# NIFK (MKI67 FHA domain-interacting nucleolar phosphoprotein), Bos taurus

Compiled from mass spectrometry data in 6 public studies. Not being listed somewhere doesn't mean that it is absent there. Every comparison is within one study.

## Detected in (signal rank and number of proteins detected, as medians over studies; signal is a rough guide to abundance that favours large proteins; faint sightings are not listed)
* myoblasts	#1200 of 4800 (1 study)
* MDBK cells (Bos taurus with Caprine alphaherpesvirus 1)	#1100 of 3100 (1 study)
* MDBK cells	#1100 of 3100 (1 study)
* blastocyst	#1100 of 2200 (2 studies, 980 to 1200)
* granulosa cells	#1700 of 4100 (1 study)

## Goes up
* blastocyst vs 8-12 cell stage [pools of 4 in vivo-developed embryos from Holstein donor cows]: quantified only in blastocyst (n=4)

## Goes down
* conventional differentiation medium vs undifferentiated myoblasts in myoblast medium [primary bovine myoblast lines derived from skeletal muscle and expanded in culture]: 1.9× (n=2)